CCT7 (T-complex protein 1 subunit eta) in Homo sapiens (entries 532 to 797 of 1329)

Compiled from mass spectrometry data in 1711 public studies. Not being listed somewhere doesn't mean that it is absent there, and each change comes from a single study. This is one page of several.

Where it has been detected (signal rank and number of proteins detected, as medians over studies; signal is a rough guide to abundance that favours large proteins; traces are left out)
* medulloblastoma tumor; no. 440 of 8300 (1 study)
* nasal mucosa; no. 300 of 4000 (1 study)
* skin organoid epidermis; no. 410 of 7100 (1 study)
* HMEC-1 cells; no. 280 of 3300 (1 study)
* HPAF-II cells; no. 250 of 2700 (3 studies, 220 to 290)
* iPSC-derived dopaminergic neurons; no. 460 of 8800 (1 study)
* chronic lymphocytic leukemia cells; no. 300 of 3800 (3 studies, 120 to 540)
* 143B cells; no. 330 of 4500 (1 study)
* leukemic stem/progenitor cells; no. 430 of 7800 (1 study)
* intermediate monocytes; no. 320 of 4100 (1 study)
* synovial membrane; no. 410 of 7000 (1 study)
* HaCaT cells; no. 240 of 2300 (10 studies, middle half 200 to 290)
* SK-HEP-1 cells; no. 300 of 3600 (1 study)
* OE19 cells; no. 280 of 3200 (1 study)
* adipocytes; no. 300 of 3700 (2 studies, 92 to 520)
* CA1 region of hippocampus; no. 360 of 5300 (1 study)
* neurons; no. 380 of 5800 (1 study)
* HK-2 cells; no. 340 of 4600 (2 studies, 330 to 350)
* H460 cells; no. 350 of 4800 (2 studies, 200 to 500)
* SGBS preadipocytes; no. 260 of 2600 (1 study)
* MDA-MB-415 cells; no. 320 of 4000 (1 study)
* UPMM2 cells; no. 280 of 3000 (1 study)
* epidermal keratinocytes; no. 280 of 2900 (3 studies, 180 to 310)
* BEAS-2B cells; no. 260 of 2500 (3 studies, 240 to 360)
* pancreatic islets; no. 350 of 4700 (3 studies, 250 to 660)
* vertebra bone marrow; no. 380 of 5400 (1 study)
* bone marrow mesenchymal progenitor cells; no. 310 of 3500 (1 study)
* Hs68 cells; no. 180 of 1200 (1 study)
* CFPAC-1 cells; no. 250 of 2200 (2 studies, 180 to 310)
* iPSC-derived cortical neurons; no. 390 of 5500 (2 studies, 110 to 670)
* H1944 cells; no. 270 of 2700 (1 study)
* liver spheroids; no. 320 of 3700 (2 studies, 270 to 370)
* retina; no. 340 of 4100 (2 studies, 160 to 530)
* Capan-2 cells; no. 260 of 2400 (3 studies, 210 to 390)
* 451Lu cells; no. 340 of 4000 (1 study)
* perirhinal cortex; no. 380 of 4900 (1 study)
* HGEK-16 gingival keratinocytes (Homo sapiens with Aggregatibacter actinomycetemcomitans); no. 310 of 3300 (1 study)
* skeletal muscle organoids; no. 160 of 920 (1 study)
* Purkinje cells; no. 310 of 3400 (1 study)
* colorectal tumor; no. 340 of 4000 (5 studies, 280 to 530)
* granulosa cells; no. 340 of 4000 (4 studies, 210 to 640)
* intrahepatic cholangiocarcinoma cell lines; no. 280 of 2700 (1 study)
* epidermis of skin equivalent; no. 330 of 3700 (1 study)
* adrenal gland; no. 430 of 6300 (3 studies, 310 to 580)
* bone marrow stromal cells; no. 290 of 2800 (2 studies, 220 to 360)
* right atrium; no. 400 of 5200 (2 studies, 390 to 410)
* IGROV1 cells; no. 400 of 5200 (1 study)
* lung microvascular endothelial cells; no. 370 of 4600 (1 study)
* Huh7 cells (Homo sapiens with Zika virus); no. 240 of 1800 (1 study)
* skull bone marrow; no. 360 of 4300 (1 study)
* prostate tumor xenograft; no. 220 of 1500 (1 study)
* double-positive cells; no. 420 of 5800 (1 study)
* IMR-32 cells; no. 310 of 3200 (1 study)
* HCC1937 cells; no. 360 of 4100 (1 study)
* cultured adipocytes; no. 430 of 6000 (1 study)
* blood platelets; no. 280 of 2600 (4 studies, 140 to 370)
* RT-112 cells; no. 290 of 2600 (2 studies, 54 to 520)
* thymus; no. 310 of 3100 (1 study)
* iris; no. 300 of 2800 (1 study)
* BeWo b30 cells; no. 360 of 4000 (1 study)
* adipose-derived stem cells; no. 320 of 3100 (1 study)
* frontal lobe; no. 310 of 3000 (1 study)
* NUGC-4 cells; no. 280 of 2300 (1 study)
* H292 cells; no. 240 of 1700 (1 study)
* H441 cells; no. 500 of 7600 (3 studies, 480 to 590)
* kidney tubulointerstitium; no. 480 of 6800 (1 study)
* lens; no. 170 of 880 (2 studies, 160 to 180)
* cerebral cortex; no. 430 of 5500 (5 studies, 400 to 530)
* cardiac organoids; no. 420 of 5200 (2 studies, 310 to 530)
* HGEK-16 gingival keratinocytes; no. 320 of 3100 (1 study)
* Huh7 cells (Homo sapiens with Poliovirus); no. 250 of 1800 (1 study)
* adipose tissue mast cells; no. 320 of 3000 (1 study)
* hepatic stellate cells; no. 470 of 6400 (1 study)
* liver metastasis; no. 490 of 7000 (1 study)
* coronary artery endothelial cells; no. 370 of 3900 (4 studies, 93 to 430)
* PANC-1 and stellate cell co-culture; no. 280 of 2200 (1 study)
* KGN cells; no. 380 of 4100 (3 studies, 250 to 390)
* bronchial epithelial cells (Homo sapiens with Severe acute respiratory syndrome-related coronavirus); no. 440 of 5400 (1 study)
* metastatic tumor; no. 270 of 2100 (1 study)
* iPSC-derived neural stem cells (Homo sapiens with Zika virus); no. 230 of 1500 (1 study)
* synovial fibroblasts; no. 380 of 4100 (2 studies, 320 to 440)
* SW1990 cells; no. 500 of 7000 (1 study)
* HGEK-16 gingival keratinocytes (Homo sapiens with Aggregatibacter aphrophilus); no. 340 of 3300 (1 study)
* OCI cells; no. 320 of 2900 (1 study)
* peripheral blood mononuclear cells; no. 460 of 5900 (5 studies, 400 to 640)
* MUTZ-3 cells; no. 390 of 4200 (1 study)
* skin mast cells; no. 330 of 2900 (1 study)
* hippocampus; no. 390 of 4100 (4 studies, 260 to 460)
* HFF-1 cells; no. 420 of 4700 (4 studies, 230 to 570)
* gastric tumor tissue immune cells; no. 250 of 1600 (1 study)
* glioblastoma tumor; no. 340 of 3100 (1 study)
* OVSAHO cells; no. 440 of 5000 (1 study)
* cytotrophoblast progenitor cells; no. 330 of 2900 (1 study)
* colon goblet cells; no. 510 of 6800 (1 study)
* OE33 cells; no. 420 of 4600 (2 studies, 230 to 620)
* gastric tumor tissue; no. 240 of 1500 (1 study)
* pancreatic tumor; no. 450 of 5100 (4 studies, 280 to 540)
* left atrium; no. 460 of 5300 (1 study)
* NT2 cells; no. 490 of 6100 (2 studies, 250 to 730)
* platelets; no. 350 of 3100 (7 studies, 250 to 500)
* LGG275 astrocytoma cells; no. 460 of 5300 (1 study)
* iPSC-derived neural stem cells (Homo sapiens with Dengue virus); no. 250 of 1500 (1 study)
* bone marrow mesenchymal stromal cells; no. 440 of 4800 (2 studies, 240 to 640)
* bronchial epithelial cells (Homo sapiens with Severe acute respiratory syndrome coronavirus 2); no. 470 of 5400 (1 study)
* OVCAR-3 cells; no. 550 of 7300 (3 studies, 360 to 670)
* lung tumor; no. 440 of 4700 (5 studies, 220 to 870)
* HSC-6 cells; no. 360 of 3200 (1 study)
* breast; no. 330 of 2600 (5 studies, 290 to 1100)
* foreskin fibroblasts; no. 350 of 3000 (3 studies, 210 to 740)
* 1411H cells; no. 300 of 2100 (1 study)
* craniopharyngioma; no. 390 of 3600 (1 study)
* MSTO-211H spheroids; no. 120 of 360 (1 study)
* honeycomb cyst airway; no. 390 of 3500 (1 study)
* dermal fibroblasts; no. 480 of 5300 (10 studies, middle half 390 to 570)
* ascending colon; no. 310 of 2300 (1 study)
* HGEK-16 gingival keratinocytes (Homo sapiens with Aggregatibacter aphrophilus with Aggregatibacter actinomycetemcomitans); no. 380 of 3300 (1 study)
* HFF cells infected with parasites (Toxoplasma gondii with Homo sapiens); no. 420 of 4000 (1 study)
* low-density neutrophils; no. 370 of 3200 (1 study)
* HEK293T cells (Homo sapiens with Human immunodeficiency virus 1); no. 180 of 800 (1 study)
* NIH:OVCAR-3 cells; no. 460 of 4900 (1 study)
* OV231 cells; no. 560 of 7200 (1 study)
* C3A cells; no. 390 of 3400 (1 study)
* kidney tubules; no. 460 of 5000 (1 study)
* iPSC-derived neural stem cells; no. 260 of 1500 (1 study)
* urinary bladder; no. 360 of 3100 (2 studies, 220 to 510)
* cardiac fibroblasts; no. 370 of 3200 (2 studies, 190 to 560)
* pancreatic stellate cells; no. 350 of 2800 (2 studies, 55 to 640)
* OMM2.5 cells; no. 380 of 3400 (1 study)
* epidermis; no. 300 of 2100 (4 studies, 180 to 400)
* macrophages; no. 400 of 3600 (2 studies, 380 to 420)
* patient-derived tumoroids; no. 540 of 6600 (1 study)
* transplanted colon organoids; no. 460 of 4700 (1 study)
* paraganglioma; no. 400 of 3500 (1 study)
* colon mucosa; no. 410 of 3700 (4 studies, 360 to 420)
* naive B cells; no. 390 of 3300 (2 studies, 180 to 600)
* AGS cells; no. 490 of 5300 (3 studies, 250 to 560)
* LN-18 cells; no. 320 of 2300 (1 study)
* ileum; no. 410 of 3500 (1 study)
* white matter; no. 310 of 2000 (6 studies, 210 to 760)
* proximal tubular epithelial cells; no. 560 of 6400 (1 study)
* dorsolateral prefrontal cortex; no. 370 of 2800 (1 study)
* HCA2 fibroblasts; no. 310 of 2000 (1 study)
* colon; no. 460 of 4300 (9 studies, middle half 380 to 690)
* jejunal mucosa; no. 560 of 6400 (1 study)
* SCC61 cells; no. 410 of 3300 (1 study)
* mature monocyte-derived dendritic cells (Homo sapiens with human herpesvirus 2); no. 440 of 3800 (1 study)
* iPSC-derived skeletal muscle cells; no. 240 of 1200 (1 study)
* CD8+ T cells; no. 350 of 2400 (4 studies, 240 to 580)
* temporal cortex; no. 500 of 4800 (2 studies, 440 to 560)
* BxPC-3 cells; no. 420 of 3300 (3 studies, 160 to 420)
* skull; no. 470 of 4200 (2 studies, 320 to 620)
* middle temporal gyrus; no. 410 of 3200 (1 study)
* SK-OV-3 cells; no. 430 of 3400 (6 studies, 200 to 590)
* frontal cortex; no. 430 of 3500 (6 studies, 160 to 620)
* Huh7 cells (Homo sapiens with Dengue virus); no. 310 of 1800 (1 study)
* kidney cortex; no. 500 of 4600 (2 studies, 490 to 510)
* SNU-387 cells; no. 580 of 6300 (2 studies, 480 to 680)
* pleura; no. 550 of 5500 (1 study)
* sensorimotor cortex; no. 420 of 3200 (1 study)
* iPSC-derived microglia; no. 510 of 4800 (4 studies, 310 to 890)
* mature monocyte-derived dendritic cells; no. 450 of 3800 (1 study)
* small airway; no. 380 of 2600 (1 study)
* H1975 cells; no. 410 of 3000 (1 study)
* MCF7-TR cells; no. 270 of 1300 (1 study)
* right atrial appendage; no. 470 of 3900 (1 study)
* dentate gyrus; no. 520 of 4900 (1 study)
* head and neck squamous cell carcinoma tumor; no. 720 of 9200 (1 study)
* placental villi; no. 430 of 3200 (1 study)
* olfactory neuroepithelial cells; no. 410 of 2900 (1 study)
* colorectal adenoma; no. 540 of 5200 (2 studies, 530 to 560)
* MDA-MB-435 cells; no. 340 of 2000 (1 study)
* prostate cancer organoids; no. 640 of 7100 (1 study)
* myotubes; no. 380 of 2500 (3 studies, 180 to 690)
* red blood cells; no. 170 of 520 (8 studies, middle half 140 to 190)
* intestinal organoid monolayers (Homo sapiens with microbial community); no. 610 of 6300 (1 study)
* OMM2.3 cells; no. 440 of 3300 (1 study)
* monocyte-derived mature dendritic cells (Homo sapiens with Human alphaherpesvirus 2); no. 480 of 3900 (1 study)
* high-grade glioma; no. 450 of 3500 (2 studies, 360 to 550)
* articular chondrocytes; no. 660 of 7200 (1 study)
* microglia; no. 660 of 7200 (1 study)
* distal colon; no. 310 of 1600 (1 study)
* thoracic aorta; no. 640 of 6800 (1 study)
* upper respiratory tract swabs (Homo sapiens with Severe acute respiratory syndrome coronavirus 2); no. 270 of 1200 (1 study)
* proximal colon; no. 310 of 1600 (1 study)
* pheochromocytoma cells; no. 480 of 3600 (1 study)
* CuFi-5 cells; no. 480 of 3700 (1 study)
* fibroblasts (Homo sapiens with Human betaherpesvirus 5); no. 660 of 6900 (1 study)
* umbilical artery; no. 180 of 500 (1 study)
* bile duct; no. 540 of 4600 (1 study)
* brainstem; no. 510 of 4000 (1 study)
* jejunal enterocytes; no. 630 of 6200 (1 study)
* skin tumor; no. 650 of 6500 (1 study)
* brown adipocytes; no. 450 of 3100 (1 study)
* tumor-associated macrophages; no. 560 of 4700 (2 studies, 150 to 960)
* pancreatic tumor epithelium; no. 460 of 3200 (1 study)
* SCC-25 cells; no. 470 of 3300 (1 study)
* thrombus; no. 350 of 1800 (2 studies, 230 to 470)
* prefrontal cortex; no. 340 of 1600 (3 studies, 310 to 390)
* blood neutrophils; no. 490 of 3500 (10 studies, middle half 400 to 880)
* monocytes; no. 450 of 2900 (4 studies, 160 to 860)
* placental villi (Homo sapiens with Zika virus); no. 480 of 3200 (1 study)
* terminal ileum; no. 330 of 1500 (1 study)
* breast tumor; no. 480 of 3200 (9 studies, middle half 360 to 690)
* olfactory bulb; no. 470 of 3000 (2 studies, 330 to 620)
* monocyte-derived mature dendritic cells; no. 540 of 3900 (1 study)
* kidney organoids; no. 540 of 3800 (2 studies, 360 to 710)
* cerebral thrombus; no. 200 of 530 (1 study)
* rectal cancer; no. 550 of 4000 (1 study)
* brain; no. 540 of 3800 (5 studies, 220 to 890)
* thyroid gland; no. 550 of 4000 (3 studies, 330 to 690)
* iPSC-derived macrophages; no. 590 of 4500 (4 studies, 330 to 710)
* exocrine pancreas parenchyma; no. 430 of 2500 (1 study)
* embryo; no. 300 of 1200 (1 study)
* cerebellum; no. 530 of 3700 (5 studies, 220 to 620)
* monocyte-derived dendritic cells; no. 400 of 2100 (1 study)
* umbilical cord blood; no. 410 of 2200 (1 study)
* differentiated SH-SY5Y cells; no. 320 of 1300 (1 study)
* pancreas; no. 530 of 3600 (6 studies, 400 to 1700)
* 3D intestinal model; no. 290 of 1100 (1 study)
* liver; no. 610 of 4700 (21 studies, middle half 530 to 710)
* alveolar type 2 epithelial cells; no. 460 of 2600 (1 study)
* prostate; no. 460 of 2500 (4 studies, 400 to 990)
* KURAMOCHI cells; no. 650 of 5100 (1 study)
* ReN-derived astrocytes; no. 440 of 2300 (1 study)
* neutrophils; no. 510 of 3100 (4 studies, 320 to 710)
* testicular peritubular cells; no. 470 of 2600 (2 studies, 260 to 670)
* left atrial appendage; no. 430 of 2200 (1 study)
* stem cell-derived islets; no. 630 of 4700 (1 study)
* meninges; no. 490 of 2800 (2 studies, 460 to 530)
* endometrial stromal cells; no. 330 of 1300 (1 study)
* motor cortex; no. 520 of 3000 (1 study)
* oral squamous cell carcinoma tissue; no. 390 of 1700 (1 study)
* oral squamous cell carcinoma; no. 640 of 4600 (1 study)
* HepaRG cells; no. 450 of 2200 (3 studies, 330 to 510)
* gingival epithelial cells; no. 320 of 1100 (1 study)
* pancreatic cancer cell lines; no. 560 of 3500 (1 study)
* blood; no. 300 of 950 (3 studies, 78 to 460)
* HFF-1 cells (Homo sapiens with Monkeypox virus); no. 540 of 3000 (1 study)
* seminal plasma; no. 270 of 780 (1 study)
* substantia nigra; no. 560 of 3200 (4 studies, 480 to 680)
* parietal cortex; no. 600 of 3700 (1 study)
* left ventricle; no. 700 of 5000 (5 studies, 450 to 1600)
* occipital cortex; no. 610 of 3800 (1 study)
* HCT-15 cells; no. 760 of 5900 (2 studies, 130 to 1400)
* soleus muscle; no. 680 of 4700 (2 studies, 450 to 920)
* monocyte-derived macrophages; no. 620 of 3900 (10 studies, middle half 500 to 730)
* gastric tumor stroma; no. 390 of 1500 (1 study)
* 3D intestinal model (Homo sapiens with Entamoeba histolytica); no. 350 of 1200 (1 study)
* cerebellar cortex; no. 390 of 1500 (1 study)
* mitral valve; no. 550 of 3000 (1 study)
* skin; no. 570 of 3200 (12 studies, middle half 490 to 680)
* tear fluid; no. 520 of 2700 (6 studies, 200 to 790)
* primary hepatocytes; no. 710 of 4900 (3 studies, 710 to 850)
* CaOV3 cells; no. 730 of 5000 (1 study)
* sonicate fluid; no. 540 of 2700 (1 study)
* temporal lobe; no. 640 of 3800 (1 study)
* meningioma; no. 480 of 2100 (1 study)
* chorionic villi; no. 350 of 1100 (2 studies, 240 to 470)
* ocular surface; no. 420 of 1600 (1 study)
* PEO1 cells; no. 830 of 6300 (1 study)
* prostate tumor orthograft (Homo sapiens with Mus musculus); no. 570 of 3000 (1 study)
* lung airway cells; no. 410 of 1500 (1 study)
* dermis; no. 510 of 2300 (3 studies, 290 to 560)
* hepatocytes; no. 640 of 3500 (7 studies, 390 to 960)
* pancreatic ductal adenocarcinoma xenograft (Homo sapiens with Mus musculus); no. 570 of 2800 (1 study)
* cardiac microtissue; no. 620 of 3300 (1 study)